Sus scrofa ACAP1 ACAP1 HGNC Symbol [ENSSSCP00000019009]

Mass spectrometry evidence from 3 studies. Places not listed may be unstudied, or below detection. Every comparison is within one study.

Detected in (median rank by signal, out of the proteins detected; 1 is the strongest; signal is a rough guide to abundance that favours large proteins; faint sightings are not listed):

- peripheral blood mononuclear cells | rank 840 of 2800 (1 study)
- lung | rank 2300 of 4600 (1 study)
- jejunum | rank 2400 of 3500 (1 study)